Protein content of undifferentiated human neural stem cells in culture (rows 1–563 of 6766)

Human neural stem cells were grown in culture and collected without any differentiation treatment. They were the starting point for an experiment on how placental extracellular vesicles affect the cells' differentiation into neurons. The whole-cell lysates were analysed by label-free data-independent mass spectrometry.

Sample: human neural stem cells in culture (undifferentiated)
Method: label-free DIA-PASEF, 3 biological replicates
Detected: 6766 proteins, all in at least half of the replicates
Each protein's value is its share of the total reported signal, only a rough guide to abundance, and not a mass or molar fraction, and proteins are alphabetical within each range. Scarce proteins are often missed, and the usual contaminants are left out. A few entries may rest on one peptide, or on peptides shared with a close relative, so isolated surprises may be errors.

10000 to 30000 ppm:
ACTB/ACTG1
H1-4/H1-3/H1-2
H2AZ1/H2AZ2
H4C1
VIM

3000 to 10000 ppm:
ATP5F1A
CALM1/CALM2/CALM3
CFL1
EEF1A2
ENO1
GAPDH
H1-5
H2BC12/H2BC12L/H2BC5/…
H2BC26
HNRNPA1
HNRNPA2B1
HSP90AA1
HSP90AB1
HSP90B1
HSPA5
HSPA8
HSPE1
LDHB
PCBP1
PCBP2
PFN1
PKM
PPIA
RAN
SET
TUBA1C
TUBB
TUBB2B
TUBB3

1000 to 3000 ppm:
ACAT2
ALDOA
ANXA2
ANXA5
ARF3/ARF1
ARF4
ARHGDIA
ATP5F1B
ATP5MG
CALR
CANX
CAP1
CAPZB
CCT8
CKB
CNN3
COTL1
CRABP1
CRMP1
DDX17
DDX39B
DDX5
DHX9
DPYSL2
DPYSL3
EEF1A1/EEF1A1P5
EEF1G
EEF2
EIF4A1
FABP7
FASN
FDFT1
FDPS
FLNA
FSCN1
FUS
GANAB
GDI2
GSTP1
H3-7
HMGB1
HMGCS1
HNRNPA3
HNRNPAB
HNRNPC
HNRNPD
HNRNPDL
HNRNPH1
HNRNPK
HNRNPM
HNRNPU
HSPA9
HSPD1
IDH2
IGF2BP1
ILF3
KHDRBS1
LMNB1
LRRC59
MACROH2A1
MACROH2A2
MAP1B
MDH2
MIF
MYH10
MYL6
MYL9
NCL
NES
NME1
NONO
NPM1
PARK7
PARP1
PDIA3
PDIA4
PDIA6
PEBP1
PGD
PGK1
PGRMC1
PHB1
PHGDH
PLD3
PPIB
PRDX1
PRDX2
PRDX6
PSAP
RAB1B
RACK1
RHOA
RPL11
RPL22
RPL23A
RPL27A
RPLP0
RPLP2
RPS14
RPS18
RPS19
RPS21
RPS25
RPS27A
RPS3
RPS7
RPSA
RTN4
SERPINH1
SFPQ
SLC25A3
SLC25A5
SRSF1
SRSF2
SRSF3
SRSF4
STIP1
STMN1
TMEM97
TMPO
TPI1
TPM1
TPM3
TPM4
TRAP1
TRIM28
TUBB2A
TUBB4A
TXN
UBA1
VCP
VDAC1
VDAC2
XRCC6
YWHAE
YWHAZ

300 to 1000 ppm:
ACADM
ACBD5
ACLY
ACOT7
ACP1
ACTBL2
ACTL6A
ACTN1
ACTN4
ACTR1A
ACTR2
ACTR3
ADH5
ADSS2
AHCY
ALDH7A1
ALYREF
ANP32A
ANP32B
ANP32E
ANXA1
ANXA6
APEX1
API5
APMAP
ARF5
ARL8B
ARPC1A
ARPC4
ATIC
ATP1A1
ATP2A2
ATP5F1C
ATP5F1D
ATP5PD
ATP5PF
ATP5PO
BANF1
BCAT1
BUB3
BZW1
CACYBP
CALU
CAND1
CAPZA1
CBX3
CCAR2
CCT2
CCT3
CCT4
CCT5
CCT6A
CCT7
CELF1
CKAP4
CLIC1
CLTC
CNDP2
CNN2
CNPY2
COPA
COPB1
CORO1C
COX4I1
COX5A
COX5B
COX7A2
CS
CSE1L
CSTB
CTBP1
CTSD
CYB5B
CYB5R3
CYCS
DAD1
DBI
DBN1
DDAH2
DDOST
DDX1
DDX21
DDX3X
DEK
DHCR24
DPY30
DPYSL4
DPYSL5
DSTN
DYNC1H1
DYNLRB1
EEF1B2
EEF1D
EFTUD2
EIF1B
EIF3K
EIF4A3
EIF4H
EIF5
EIF5A
EIF6
ELAVL1
ELOB
ERP29
EWSR1
EZR
FABP5
FADS2
FBL
FEN1
FKBP10
FKBP2
FKBP3
FUBP1
FXR1
G3BP1
GDI1
GLO1
GLRX3
GLUD1
GMPS
GNAI2
GNAO1
GNB2
GOT2
GSTO1
GTF2I
H1-10
H2AC4/H2AC11/H2AC7/…
HACD3
HADHB
HDAC2
HDGF
HINT1
HMGA1
HMGB2
HMGB3
HNRNPA0
HNRNPH2
HNRNPH3
HNRNPL
HNRNPR
HSD17B10
HSPA1A/HSPA1B
HSPA4
HSPH1
HYOU1
IDH1
IDI1
ILF2
IMMT
IPO5
IPO7
ISYNA1
ITGB1
JPT2
KARS1
KHSRP
KIF5B
KPNA2
KPNB1
LAMC1
LAMP1
LAMP2
LASP1
LBR
LMAN2
LMNA
LMNB2
LRPPRC
LSM3
LSM4
LSM7
MANF
MAP4
MAPRE1
MARCKS
MAT2A
MAT2B
MATR3
MCM2
MCM5
MCM7
MDH1
MLEC
MRPL12
MRRF
MSI1
MSN
MT-CO2
MYH9
MYL12B/MYL12A
NACA
NAP1L1
NAP1L4
NARS1
NASP
NEFM
NIPSNAP1
NME2
NSDHL
NUDC
NUDT21
NUP93
NUTF2
OTUB1
P4HB
PA2G4
PABPC1
PAFAH1B1
PAFAH1B3
PAICS
PCNA
PDLIM1
PGAM1
PGLS
PHB2
PPA1
PPM1G
PPP2R1A
PRDX3
PRDX5
PRKCSH
PRKDC
PRMT1
PRPF19
PSAT1
PSIP1
PSMA1
PSMA3
PSMA4
PSMA6
PSMA7
PSMB6
PSMC1
PSMC3
PSMC5
PTBP1
PTGES3
PTMS
QKI
RAB11B
RAB15
RAB18
RAB2A
RAB5C
RAB6A
RAB7A
RAC1
RAD23B
RALY
RANBP1
RBBP4
RBBP7
RBM39
RBM8A
RBMX
RCC1
RCC2
RCN1
RCN2
RPL10A
RPL12
RPL13
RPL17
RPL18
RPL19
RPL21
RPL23
RPL24
RPL26
RPL27
RPL30
RPL31
RPL36
RPL38
RPL4
RPL5
RPL6
RPL7
RPL7A
RPL9
RPLP1
RPN1
RPN2
RPS10
RPS11
RPS12
RPS13
RPS15A
RPS16
RPS17
RPS2
RPS26
RPS27L
RPS28
RPS3A
RPS4X
RPS5
RPS6
RPS8
RPS9
RUVBL1
RUVBL2
SAFB
SAR1A
SARNP
SCD
SCRN1
SEC11A
SEPTIN7
SF3A3
SF3B2
SF3B3
SFXN1
SHMT2
SLC25A24
SLC25A4
SLC2A1
SMARCC2
SMS
SND1
SNRNP200
SNRNP70
SNRPA1
SNRPD1
SNRPD2
SNRPD3
SNRPF
SNRPGP15/SNRPG
SNU13
SOD1
SRI
SRM
SRP9
SRSF6
SRSF7
SRSF9
SSB
SSBP1
SSR1
SSRP1
ST13
STRAP
STT3A
SUB1
SUMO3/SUMO2/SUMO4
SURF4
SYNCRIP
TAGLN
TAGLN2
TALDO1
TARS1
TBCA
TCP1
TIA1
TKT
TMED10
TMEM109
TOP1
TUBA3E
TUBB4B
TUBB6
TUFM
TXNDC17
TXNRD1
U2AF1
U2AF2
UBE2D3/UBE2D2
UBE2I
UBE2N
UBE2V2
UBQLN1
UCHL1
UGGT1
UQCRC1
UQCRFS1
USP5
UTP14A
VAPA
VAT1
VCL
VDAC3
VPS26A
WDR1
XRCC5
YBX1
YWHAB
YWHAG
YWHAH
YWHAQ
ZNF207
ZYX

Histones, actin, vimentin and chaperones dominate the top of the list, as expected for dividing cultured cells. Nestin, the intermediate filament typical of neural progenitors, ranks among the most abundant proteins. Tubulin beta-3, often treated as a neuronal marker, is also plentiful in these undifferentiated cells.